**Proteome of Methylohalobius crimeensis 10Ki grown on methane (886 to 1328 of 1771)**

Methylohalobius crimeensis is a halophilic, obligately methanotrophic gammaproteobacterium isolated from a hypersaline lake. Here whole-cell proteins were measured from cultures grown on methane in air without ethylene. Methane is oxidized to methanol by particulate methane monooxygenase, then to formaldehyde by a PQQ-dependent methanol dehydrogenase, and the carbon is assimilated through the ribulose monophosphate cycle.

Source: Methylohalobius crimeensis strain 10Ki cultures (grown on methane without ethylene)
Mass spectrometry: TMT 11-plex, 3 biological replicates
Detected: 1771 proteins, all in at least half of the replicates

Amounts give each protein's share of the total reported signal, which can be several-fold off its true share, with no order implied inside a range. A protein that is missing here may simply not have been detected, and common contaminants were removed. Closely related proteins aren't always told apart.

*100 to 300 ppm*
YHS domain-containing protein (WP_022946992.1)
hypothetical protein (WP_022947003.1)
diguanylate cyclase (WP_022947005.1)
exodeoxyribonuclease I (WP_022947014.1)
tRNA 5-methoxyuridine(34)/uridine 5-oxyacetic acid(34) synthase CmoB (WP_022947026.1)
hypothetical protein (WP_022947053.1)
hypothetical protein (WP_022947056.1)
MlaD family protein (WP_022947061.1)
NAD(P)-dependent oxidoreductase (WP_022947064.1)
CusA/CzcA family heavy metal efflux RND transporter (WP_022947084.1)
cation diffusion facilitator family transporter (WP_022947091.1)
hypothetical protein (WP_022947097.1)
alpha-L-glutamate ligase-like protein (WP_022947106.1)
ATP-dependent zinc protease (WP_022947109.1)
GYD domain-containing protein (WP_022947110.1)
hypothetical protein (WP_022947111.1)
single-stranded DNA-binding protein (WP_022947140.1)
DUF1499 domain-containing protein (WP_022947152.1)
thymidylate synthase (WP_022947164.1)
hypothetical protein (WP_022947177.1)
nucleotidyl transferase AbiEii/AbiGii toxin family protein (WP_022947209.1)
hypothetical protein (WP_022947210.1)
NTP transferase domain-containing protein (WP_022947237.1)
alpha/beta fold hydrolase (WP_022947275.1)
carbon storage regulator CsrA (WP_022947282.1)
response regulator (WP_022947295.1)
redoxin domain-containing protein (WP_022947320.1)
type I restriction endonuclease (WP_022947337.1)
ATP-binding protein (WP_022947343.1)
DUF3313 domain-containing protein (WP_022947383.1)
mechanosensitive ion channel family protein (WP_022947412.1)
head (WP_022947442.1)
SPOR domain-containing protein (WP_022947462.1)
malate dehydrogenase (WP_022947471.1)
4-hydroxy-3-methylbut-2-enyl diphosphate reductase (WP_022947479.1)
ATP phosphoribosyltransferase regulatory subunit (WP_022947484.1)
dihydrofolate reductase family protein (WP_022947495.1)
O-methyltransferase (WP_022947498.1)
glycosyltransferase (WP_022947502.1)
DCC1-like thiol-disulfide oxidoreductase family protein (WP_022947505.1)
16S rRNA (adenine(1518)-N(6)/adenine(1519)-N(6))-dimethyltransferase RsmA (WP_022947511.1)
membrane protein (WP_022947517.1)
PepSY domain-containing protein (WP_022947519.1)
SRPBCC family protein (WP_022947532.1)
hypothetical protein (WP_022947543.1)
GMC family oxidoreductase (WP_022947545.1)
host attachment protein (WP_022947570.1)
aminoacyl-tRNA hydrolase (WP_022947582.1)
50S ribosomal protein L22 (WP_022947601.1)
50S ribosomal protein L29 (WP_022947604.1)
30S ribosomal protein S17 (WP_022947605.1)
50S ribosomal protein L17 (WP_022947621.1)
glutamate--cysteine ligase (WP_022947626.1)
hypothetical protein (WP_022947632.1)
bifunctional aminoglycoside phosphotransferase/ATP-binding protein (WP_022947634.1)
ribosome biogenesis (WP_022947637.1)
thiol:disulfide interchange protein DsbA/DsbL (WP_022947639.1)
OmpA family protein (WP_022947642.1)
protein TadZ (WP_022947657.1)
type II and III secretion system protein family protein (WP_022947658.1)
lysophospholipid acyltransferase family protein (WP_022947663.1)
hydroxyacylglutathione hydrolase (WP_022947708.1)
ATP phosphoribosyltransferase (WP_022947720.1)
UDP-N-acetylglucosamine 1-carboxyvinyltransferase (WP_022947721.1)
outer membrane lipid asymmetry maintenance protein MlaD (WP_022947723.1)
sodium-translocating pyrophosphatase (WP_022947739.1)
R3H domain-containing nucleic acid-binding protein (WP_022947740.1)
OsmC family protein (WP_022947754.1)
RNase adapter RapZ (WP_022947760.1)
penicillin acylase family protein (WP_022947762.1)
D-aminoacyl-tRNA deacylase (WP_022947780.1)
ferritin-like domain-containing protein (WP_022947784.1)
efflux transporter outer membrane subunit (WP_022947817.1)
NAD(P)-dependent oxidoreductase (WP_022947820.1)
tryptophan--tRNA ligase (WP_022947822.1)
ABC transporter substrate-binding protein (WP_022947824.1)
adenosyl-hopene transferase HpnH (WP_022947833.1)
3-phosphoserine/phosphohydroxythreonine transaminase (WP_022947853.1)
histidinol-phosphate transaminase (WP_022947856.1)
integration host factor subunit beta (WP_022947859.1)
chemotaxis protein CheW (WP_022947887.1)
S8 family serine peptidase (WP_022947888.1)
hypothetical protein (WP_022947895.1)
HDOD domain-containing protein (WP_022947900.1)
DnaJ C-terminal domain-containing protein (WP_022947933.1)
hopanoid C-3 methylase HpnR (WP_022947939.1)
FHA domain-containing protein (WP_022947940.1)
HlyC/CorC family transporter (WP_022947941.1)
flagellar hook-length control protein FliK (WP_022947950.1)
hypothetical protein (WP_022947958.1)
nucleotidyltransferase domain-containing protein (WP_022947970.1)
formaldehyde-activating enzyme (WP_022947973.1)
ribonuclease III (WP_022947991.1)
formate dehydrogenase accessory sulfurtransferase FdhD (WP_022948009.1)
hypothetical protein (WP_022948016.1)
pantoate--beta-alanine ligase (WP_022948021.1)
acireductone synthase (WP_022948024.1)
glycolate oxidase subunit (WP_022948030.1)
CBS domain-containing protein (WP_022948036.1)
SURF1 family protein (WP_022948069.1)
pteridine reductase (WP_022948108.1)
dihydroneopterin aldolase (WP_022948110.1)
hypothetical protein (WP_022948113.1)
iron-sulfur cluster insertion protein ErpA (WP_022948129.1)
anhydro-N-acetylmuramic acid kinase (WP_022948130.1)
peptidoglycan DD-metalloendopeptidase family protein (WP_022948131.1)
hypothetical protein (WP_022948143.1)
WP_022948145.1
D-2-hydroxyacid dehydrogenase (WP_022948200.1)
IS481 family transposase (WP_022948216.1)
ADP-forming succinate--CoA ligase subunit beta (WP_022948246.1)
glycogen debranching protein (WP_022948252.1)
4-alpha-glucanotransferase (WP_022948255.1)
excinuclease ABC subunit UvrA (WP_022948259.1)
YajQ family cyclic di-GMP-binding protein (WP_022948262.1)
phosphoribosylaminoimidazolesuccinocarboxamide synthase (WP_022948265.1)
ZIP family metal transporter (WP_022948303.1)
hypothetical protein (WP_022948305.1)
inorganic diphosphatase (WP_022948339.1)
DUF2797 domain-containing protein (WP_022948340.1)
YifB family Mg chelatase-like AAA ATPase (WP_022948341.1)
P-II family nitrogen regulator (WP_022948342.1)
polyamine aminopropyltransferase (WP_022948346.1)
UDP-N-acetylglucosamine 2-epimerase (WP_022948361.1)
anthranilate synthase component I (WP_022948385.1)
glycosyltransferase family 2 protein (WP_022948405.1)
serine protease (WP_022948431.1)
nucleotidyltransferase family protein (WP_022948435.1)
dihydropteroate synthase (WP_022948443.1)
GGDEF domain-containing response regulator (WP_022948451.1)
ferric iron uptake transcriptional regulator (WP_022948460.1)
hypothetical protein (WP_022948468.1)
glycosyhydrolase (WP_022948495.1)
glycosyltransferase (WP_022948496.1)
glycosyltransferase (WP_022948498.1)
class I SAM-dependent methyltransferase (WP_022948510.1)
UDP-glucuronic acid decarboxylase family protein (WP_022948517.1)
hypothetical protein (WP_022948521.1)
RNA ligase (WP_022948523.1)
HI0074 family nucleotidyltransferase substrate-binding subunit (WP_022948528.1)
bifunctional diaminohydroxyphosphoribosylaminopyrimidine deaminase/5-amino-6-(5-phosphoribosylamino)uracil reductase RibD (WP_022948533.1)
6,7-dimethyl-8-ribityllumazine synthase (WP_022948536.1)
F0F1 ATP synthase subunit alpha (WP_022948562.1)
gephyrin-like molybdotransferase (WP_022948564.1)
formate hydrogenlyase (WP_022948579.1)
tetratricopeptide repeat protein (WP_022948607.1)
ribosome biogenesis (WP_022948609.1)
DUF2959 domain-containing protein (WP_022948612.1)
glycine oxidase ThiO (WP_022948620.1)
LPXTG cell wall anchor domain-containing protein (WP_022948621.1)
tRNA 5-hydroxyuridine modification protein YegQ (WP_022948640.1)
YqhA family protein (WP_022948646.1)
integrase family protein (WP_022948672.1)
thermonuclease family protein (WP_022948697.1)
F0F1 ATP synthase subunit beta (WP_022948700.1)
PilZ domain-containing protein (WP_022948720.1)
50S ribosomal protein L32 (WP_022948773.1)
Maf family nucleotide pyrophosphatase (WP_022948775.1)
GldG family protein (WP_022948789.1)
hypothetical protein (WP_022948792.1)
ATP-dependent Clp endopeptidase proteolytic subunit ClpP (WP_022948799.1)
ATP-dependent Clp protease ATP-binding subunit ClpX (WP_022948800.1)
efflux RND transporter periplasmic adaptor subunit (WP_022948819.1)
efflux RND transporter permease subunit (WP_022948820.1)
cytochrome d ubiquinol oxidase subunit II (WP_022948830.1)
iron-sulfur cluster assembly accessory protein (WP_022948851.1)
cysteine desulfurase family protein (WP_022948852.1)
Fe-S cluster assembly transcriptional regulator IscR (WP_022948853.1)
protein translocase subunit SecF (WP_022948857.1)
VWA domain-containing protein (WP_022948867.1)
metalloprotease TldD (WP_022948874.1)
hypothetical protein (WP_022948880.1)
hypothetical protein (WP_022948886.1)
UDP-glucose 4-epimerase (WP_022948888.1)
DUF1631 domain-containing protein (WP_022948907.1)
5'/3'-nucleotidase SurE (WP_022948910.1)
carbamoyltransferase C-terminal domain-containing protein (WP_022948916.1)
GspH/FimT family pseudopilin (WP_022948947.1)
ABC transporter ATP-binding protein (WP_022948955.1)
sodium:proton antiporter NhaD (WP_022948964.1)
chorismate synthase (WP_022948966.1)
50S ribosomal protein L3 N(5)-glutamine methyltransferase (WP_022948967.1)
ABC transporter substrate-binding protein (WP_022948973.1)
EAL domain-containing protein (WP_022948974.1)
aminotransferase class I/II-fold pyridoxal phosphate-dependent enzyme (WP_022948981.1)
fatty acyl-AMP ligase (WP_022948984.1)
nucleotidyltransferase family protein (WP_022948986.1)
DegT/DnrJ/EryC1/StrS family aminotransferase (WP_022949006.1)
energy transducer TonB (WP_022949019.1)
N-acetylmuramoyl-L-alanine amidase (WP_022949041.1)
acetylornithine transaminase (WP_022949042.1)
acetylornithine deacetylase (WP_022949046.1)
HAD family hydrolase (WP_022949052.1)
alanine transaminase (WP_022949065.1)
cytochrome c peroxidase (WP_022949076.1)
TrkA family potassium uptake protein (WP_022949079.1)
PhnD/SsuA/transferrin family substrate-binding protein (WP_022949094.1)
SPOR domain-containing protein (WP_022949122.1)
PAS domain-containing protein (WP_022949199.1)
diaminopimelate decarboxylase (WP_022949210.1)
ABC transporter ATP-binding protein (WP_022949229.1)
dTDP-4-dehydrorhamnose 3,5-epimerase (WP_022949233.1)
putative Fe-S cluster assembly protein SufT (WP_022949236.1)
PQQ-dependent sugar dehydrogenase (WP_022949249.1)
hypothetical protein (WP_022949251.1)
glycoside hydrolase family 57 (WP_022949254.1)
succinyl-diaminopimelate desuccinylase (WP_022949259.1)
exodeoxyribonuclease V subunit gamma (WP_022949274.1)
4-hydroxy-tetrahydrodipicolinate synthase (WP_022949285.1)
glucose-6-phosphate isomerase (WP_022949301.1)
winged helix-turn-helix domain-containing protein (WP_022949315.1)
molybdenum cofactor biosynthesis protein B (WP_022949321.1)
peptidylprolyl isomerase (WP_022949352.1)
glycosyltransferase family 2 protein (WP_022949356.1)
uroporphyrinogen-III synthase (WP_022949362.1)
SDR family NAD(P)-dependent oxidoreductase (WP_022949368.1)
glycosyltransferase (WP_022949372.1)
AI-2E family transporter (WP_022949381.1)
replicative DNA helicase (WP_022949385.1)
NAD(P)H:quinone oxidoreductase (WP_022949387.1)
ABC transporter ATP-binding protein (WP_022949394.1)
DUF3365 domain-containing protein (WP_022949406.1)
molybdopterin-synthase adenylyltransferase MoeB (WP_022949428.1)
protein-glutamate O-methyltransferase CheR (WP_022949437.1)
23S rRNA (guanosine(2251)-2'-O)-methyltransferase RlmB (WP_022949453.1)
biopolymer transporter ExbD (WP_022949463.1)
MotA/TolQ/ExbB proton channel family protein (WP_022949464.1)
response regulator (WP_022949481.1)
PAS domain-containing sensor histidine kinase (WP_022949482.1)
EAL domain-containing response regulator (WP_022949497.1)
small metal-binding protein SmbP (WP_022949500.1)
hypothetical protein (WP_022949507.1)
hypothetical protein (WP_022949551.1)
50S ribosomal protein L27 (WP_022949563.1)
methyltransferase domain-containing protein (WP_022949584.1)
succinate dehydrogenase assembly factor 2 (WP_022949588.1)
sigma-70 family RNA polymerase sigma factor (WP_022949590.1)
COX15/CtaA family protein (WP_022949598.1)
chromosomal replication initiator protein DnaA (WP_022949645.1)
DNA polymerase III subunit beta (WP_022949646.1)
D-alanine--D-alanine ligase (WP_022949650.1)
hypothetical protein (WP_022949704.1)
adenylosuccinate lyase family protein (WP_022949748.1)
CoA-transferase (WP_022949751.1)
SDR family NAD(P)-dependent oxidoreductase (WP_022949752.1)
nucleotide exchange factor (WP_022949809.1)
rod shape-determining protein MreC (WP_022949816.1)
penicillin-binding protein 2 (WP_022949818.1)
ferritin-like domain-containing protein (WP_022949830.1)
ATP-binding cassette domain-containing protein (WP_022949865.1)
PqiC family protein (WP_022949867.1)
Rsd/AlgQ family anti-sigma factor (WP_022949869.1)
carbonic anhydrase (WP_022949875.1)
TPM domain-containing protein (WP_022949891.1)
3D domain-containing protein (WP_022949896.1)
MlaD family protein (WP_022949912.1)
rhodanese-like domain-containing protein (WP_022949946.1)
beta-N-acetylhexosaminidase (WP_022949954.1)
ATP-binding cassette domain-containing protein (WP_022949959.1)
DUF2780 domain-containing protein (WP_022949960.1)
dihydroxyacetone kinase subunit DhaL (WP_022949994.1)
diguanylate cyclase (WP_022949998.1)
SNF2-related protein (WP_022950013.1)
cell envelope integrity protein TolA (WP_022950019.1)
Holliday junction branch migration DNA helicase RuvB (WP_022950023.1)
Holliday junction branch migration protein RuvA (WP_022950024.1)
GGDEF domain-containing response regulator (WP_022950027.1)
ATP-binding protein (WP_022950029.1)
HDOD domain-containing protein (WP_022950033.1)
ACT domain-containing protein (WP_022950069.1)
PFL family protein (WP_022950070.1)
SLATT domain-containing protein (WP_022950076.1)
methyltransferase domain-containing protein (WP_022950078.1)
chromosome segregation protein SMC (WP_022950115.1)
F0F1 ATP synthase subunit A (WP_022950171.1)
16S rRNA (guanine(527)-N(7))-methyltransferase RsmG (WP_022950175.1)
tRNA uridine-5-carboxymethylaminomethyl(34) synthesis enzyme MnmG (WP_022950176.1)
ectoine synthase (WP_022950199.1)
DUF1640 domain-containing protein (WP_026596150.1)
ribosome rescue (WP_026596199.1)
ribonuclease PH (WP_026596205.1)
peptide chain release factor 1 (WP_026596219.1)
DNA polymerase III subunit gamma/tau (WP_026596272.1)
L-aspartate oxidase (WP_026596294.1)
formate dehydrogenase subunit gamma (WP_026596297.1)
BON domain-containing protein (WP_026596355.1)
NAD+ synthase (WP_026596359.1)
ribonuclease T (WP_026596370.1)
sulfur carrier protein ThiS (WP_026596387.1)
XrtA-associated tyrosine autokinase (WP_026596397.1)
DUF488 family protein (WP_026596411.1)
biotin/lipoyl-binding protein (WP_026596419.1)
IS110 family transposase (WP_026596449.1)
peptidylprolyl isomerase (WP_026596473.1)
DsrE family protein (WP_026596477.1)
cyclodeaminase/cyclohydrolase family protein (WP_026596484.1)
pilin (WP_026596486.1)
3-hydroxyacyl-[acyl-carrier-protein] dehydratase FabA (WP_026596498.1)
type IV pilus secretin PilQ (WP_026596541.1)
nitroreductase family protein (WP_026596555.1)
exodeoxyribonuclease V subunit beta (WP_026596572.1)
sigma 54-interacting transcriptional regulator (WP_026596636.1)
hypothetical protein (WP_026596675.1)
protein TolR (WP_026596728.1)
DUF2380 domain-containing protein (WP_026596732.1)
hypothetical protein (WP_026596739.1)
glycosyltransferase family 2 protein (WP_040574378.1)
threonine synthase (WP_040574405.1)
hydroxymethylbilane synthase (WP_040574417.1)
ribosome maturation factor RimP (WP_040574808.1)
S-methyl-5-thioribose-1-phosphate isomerase (WP_040574996.1)
L,D-transpeptidase family protein (WP_040575029.1)
hypothetical protein (WP_051149712.1)
DUF3313 domain-containing protein (WP_051149722.1)
SulP family inorganic anion transporter (WP_051149729.1)
phosphate regulon sensor histidine kinase PhoR (WP_051149734.1)
trehalose-phosphatase (WP_051149767.1)
alanine racemase (WP_051149850.1)
DUF2937 family protein (WP_084684793.1)
cytochrome c(L), periplasmic (WP_084684816.1)
translation initiation factor IF-3 (WP_084684825.1)
cupredoxin domain-containing protein (WP_084684850.1)
tetratricopeptide repeat protein (WP_084684899.1)
folate-binding protein YgfZ (WP_084684972.1)
sialidase family protein (WP_152485931.1)
LPS assembly lipoprotein LptE (WP_152485960.1)
hypothetical protein (WP_152485965.1)
hypothetical protein (WP_152485994.1)
type II secretion system protein (WP_152486015.1)
lipoprotein-releasing ABC transporter ATP-binding protein LolD (WP_152486055.1)
16S rRNA (cytosine(1402)-N(4))-methyltransferase RsmH (WP_152486074.1)
YihY family inner membrane protein (WP_161623985.1)
DUF2490 domain-containing protein (WP_161624021.1)
SCO family protein (WP_161624027.1)
FtsQ-type POTRA domain-containing protein (WP_161624033.1)
A/G-specific adenine glycosylase (WP_200861508.1)
MMPL family transporter (WP_200861548.1)
D-cysteine desulfhydrase family protein (WP_200861589.1)
phosphosulfolactate synthase (WP_200861590.1)
ABC transporter ATP-binding protein (WP_235044520.1)
acyl-CoA dehydrogenase family protein (WP_235044531.1)
cation-translocating P-type ATPase (WP_235044558.1)
protein-L-isoaspartate(D-aspartate) O-methyltransferase (WP_235044570.1)
ATP-dependent DNA helicase (WP_235044654.1)
multicopper oxidase domain-containing protein (WP_235044668.1)
protein-L-isoaspartate(D-aspartate) O-methyltransferase (WP_235044673.1)
sigma-70 family RNA polymerase sigma factor (WP_321162843.1)
MFS transporter (WP_321162845.1)

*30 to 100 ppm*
LPS export ABC transporter ATP-binding protein (WP_022946981.1)
TIGR02710 family CRISPR-associated CARF protein (WP_022947123.1)
Na(+)-translocating NADH-quinone reductase subunit C (WP_022947154.1)
UMP kinase (WP_022947197.1)
hypothetical protein (WP_022947217.1)
oligosaccharide flippase family protein (WP_022947225.1)
D-glycerate dehydrogenase (WP_022947293.1)
ABC transporter permease (WP_022947302.1)
ABC transporter permease (WP_022947303.1)
bacterial ammonia monooxygenase, subunit AmoC (WP_022947314.1)
hypothetical protein (WP_022947345.1)
amino acid adenylation domain-containing protein (WP_022947428.1)
exodeoxyribonuclease VII large subunit (WP_022947475.1)
RdgB/HAM1 family non-canonical purine NTP pyrophosphatase (WP_022947500.1)
ferredoxin--NADP reductase (WP_022947572.1)
HTH-type transcriptional regulator CysB (WP_022947624.1)
phosphate regulon transcriptional regulator PhoB (WP_022947641.1)
HIT domain-containing protein (WP_022947758.1)
NAD(P)-dependent oxidoreductase (WP_022947805.1)
biosynthetic arginine decarboxylase (WP_022947821.1)
sn-glycerol-3-phosphate ABC transporter ATP-binding protein UgpC (WP_022947842.1)
histidine kinase (WP_022947954.1)
Sec-independent protein translocase protein TatB (WP_022948104.1)
CBS domain-containing protein (WP_022948137.1)
oxidoreductase (WP_022948154.1)
DUF1295 domain-containing protein (WP_022948177.1)
TRAP transporter small permease (WP_022948179.1)
hypothetical protein (WP_022948183.1)
MFS transporter (WP_022948186.1)
FAD-dependent oxidoreductase (WP_022948189.1)
FAD-dependent oxidoreductase (WP_022948190.1)
MerR family transcriptional regulator (WP_022948196.1)
sulfotransferase (WP_022948208.1)
succinate--CoA ligase subunit alpha (WP_022948247.1)
acylneuraminate cytidylyltransferase family protein (WP_022948359.1)
orotidine-5'-phosphate decarboxylase (WP_022948376.1)
hypothetical protein (WP_022948438.1)
hypothetical protein (WP_022948524.1)
universal stress protein (WP_022948572.1)
hypothetical protein (WP_022948665.1)
glucose-1-phosphate adenylyltransferase (WP_022948699.1)
ABC transporter permease subunit (WP_022948788.1)
cysteine--tRNA ligase (WP_022948878.1)
zinc-binding alcohol dehydrogenase (WP_022948923.1)
DUF3611 family protein (WP_022948927.1)
type II secretion system protein (WP_022948946.1)
DNA mismatch repair endonuclease MutL (WP_022949040.1)
ornithine carbamoyltransferase (WP_022949043.1)
citrate synthase (WP_022949133.1)
YggT family protein (WP_022949162.1)
SDR family NAD(P)-dependent oxidoreductase (WP_022949237.1)
2,3,4,5-tetrahydropyridine-2,6-dicarboxylate N-succinyltransferase (WP_022949261.1)
ergothioneine biosynthesis protein EgtB (WP_022949263.1)
LemA family protein (WP_022949306.1)
P-II family nitrogen regulator (WP_022949311.1)
exodeoxyribonuclease VII small subunit (WP_022949390.1)
NADP(H)-dependent aldo-keto reductase (WP_022949417.1)
phosphoribosylformylglycinamidine cyclo-ligase (WP_022949423.1)
chemotaxis protein CheV (WP_022949436.1)
M14 family metallopeptidase (WP_022949471.1)
Hsp20/alpha crystallin family protein (WP_022949495.1)
metallophosphoesterase (WP_022949571.1)
MBL fold metallo-hydrolase (WP_022949572.1)
nitroreductase family protein (WP_022949580.1)
transcriptional repressor (WP_022949581.1)
hypothetical protein (WP_022949589.1)
nitrogen regulation protein NR(I) (WP_022949673.1)
glycogen/starch/alpha-glucan phosphorylase (WP_022949698.1)
efflux RND transporter permease subunit (WP_022949707.1)
GTP-binding protein (WP_022949712.1)
lyase family protein (WP_022949749.1)
NAD(P)/FAD-dependent oxidoreductase (WP_022949755.1)
M48 family metallopeptidase (WP_022949868.1)
efflux RND transporter periplasmic adaptor subunit (WP_022949872.1)
helix-turn-helix domain-containing protein (WP_022949961.1)
heavy metal translocating P-type ATPase (WP_022950099.1)
BolA family protein (WP_022950120.1)
ATP-grasp domain-containing protein (WP_022950160.1)
F0F1 ATP synthase subunit epsilon (WP_022950164.1)
EAL domain-containing protein (WP_026596214.1)
glutathione S-transferase N-terminal domain-containing protein (WP_026596249.1)
inositol monophosphatase family protein (WP_026596481.1)
class I SAM-dependent methyltransferase (WP_026596630.1)
D-amino acid aminotransferase (WP_026596677.1)
protein TolQ (WP_026596729.1)
diguanylate cyclase (WP_051149733.1)
FAD-binding and (Fe-S)-binding domain-containing protein (WP_051149784.1)
PilZ domain-containing protein (WP_084684786.1)
hypothetical protein (WP_152485995.1)
hypothetical protein (WP_152486069.1)
carboxypeptidase regulatory-like domain-containing protein (WP_161624000.1)
lipoyl(octanoyl) transferase LipB (WP_200861609.1)
hypothetical protein (WP_235044559.1)
cytochrome c biogenesis protein CcsA (WP_235044572.1)
type I methionyl aminopeptidase (WP_268741925.1)